## FMO1 – Thiol-specific monooxygenase in Saccharomyces cerevisiae

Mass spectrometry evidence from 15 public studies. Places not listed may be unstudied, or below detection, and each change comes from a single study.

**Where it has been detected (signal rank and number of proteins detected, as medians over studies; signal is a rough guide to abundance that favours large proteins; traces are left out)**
• cultured cells	#1700 of 3500 (14 studies, middle half 1200 to 2300)

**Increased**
• nitrogen limitation (C/N 30) vs carbon limitation, in Saccharomyces cerevisiae chemostat cultures at dilution rate 0.2 per hour: 2.8x (n=2)
• nitrogen limitation (C/N 50) vs carbon limitation, in Saccharomyces cerevisiae chemostat cultures at dilution rate 0.2 per hour: 2.6x (n=2)
• nitrogen limitation (C/N 115) vs carbon limitation, in Saccharomyces cerevisiae chemostat cultures at dilution rate 0.2 per hour: 2.4x (n=2)

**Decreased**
• PMR1 deletion vs wild type, in Saccharomyces cerevisiae cells grown on synthetic minimal glucose medium for 24 h: 1.4x (n=3)
• oleate vs glucose as carbon source, in whole cells of Saccharomyces cerevisiae strain BY4741: 3.5x (n=4)